== Rattus norvegicus Exosome component 5 (Exosc5) [F1LSX7] ==

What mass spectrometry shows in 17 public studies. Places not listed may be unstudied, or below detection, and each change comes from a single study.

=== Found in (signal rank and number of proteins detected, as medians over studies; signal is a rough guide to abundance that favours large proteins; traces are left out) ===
  spermatids | rank 1700 of 4200 (1 study)
  spermatocytes | rank 1700 of 4300 (1 study)
  testis | rank 2200 of 5600 (1 study)
  INS-1E cells | rank 3300 of 10000 (1 study)
  R28 cells | rank 2200 of 4200 (1 study)
  heart primordium | rank 3100 of 7200 (1 study)
  astrocytes | rank 2300 of 3700 (1 study)
  thymus | rank 2300 of 3800 (1 study)
  NR8383 cells | rank 3000 of 6000 (1 study)
  PC12 cells | rank 2400 of 3700 (2 studies, 2400 to 2500)
  primitive heart tube | rank 3400 of 7100 (1 study)
  cultured neuronal cells | rank 3200 of 6300 (1 study)
  atrial cardiomyocytes | rank 2900 of 4400 (1 study)
  Sertoli cells | rank 2900 of 4400 (1 study)
  INS-1 cells | rank 3400 of 5000 (1 study)
  heart | rank 4600 of 6700 (1 study)
  neurointermediate lobe of pituitary | rank 4900 of 7400 (2 studies, 4700 to 5000)
  bone marrow mesenchymal stromal cells | rank 4900 of 7300 (1 study)

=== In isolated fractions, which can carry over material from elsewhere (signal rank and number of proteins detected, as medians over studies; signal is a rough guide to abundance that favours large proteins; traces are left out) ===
  INS-1E cells, nucleus | rank 1200 of 9300 (1 study)

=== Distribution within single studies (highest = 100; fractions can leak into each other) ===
  testis 100, lung 38, skeletal muscle 31, kidney 30
  fractions of INS-1E cells: nucleus 100, membranes 21, whole 19, cytoplasm 9

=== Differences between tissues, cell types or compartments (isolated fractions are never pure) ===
  Rattus norvegicus INS-1E cells | cytoplasm vs total lysate | 2.8-fold lower (n=3)
  Rattus norvegicus INS-1E cells | nucleus vs total lysate | 4.8-fold higher (n=3)
  Rattus norvegicus | testis vs kidney | 3.5-fold higher (n=4)